Title: rplP (Large ribosomal subunit protein uL16), Streptomyces coelicolor

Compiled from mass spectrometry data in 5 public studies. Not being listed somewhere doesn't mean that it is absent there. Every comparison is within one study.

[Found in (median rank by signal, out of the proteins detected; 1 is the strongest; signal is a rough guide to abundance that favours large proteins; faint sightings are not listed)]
* cultured cells  no. 92 of 1900 (4 studies, 90 to 94)

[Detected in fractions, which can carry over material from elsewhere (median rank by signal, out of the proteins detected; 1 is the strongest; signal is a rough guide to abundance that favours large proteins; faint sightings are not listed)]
* cultured cells, 70S ribosome fraction  no. 31 of 390 (1 study)

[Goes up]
* strain 2H1I vs wild type [Streptomyces coelicolor colonies grown on SFM agar]: 1.5x (n=3)
* strain 9H1A vs wild type [Streptomyces coelicolor colonies grown on SFM agar]: 1.5x (n=3)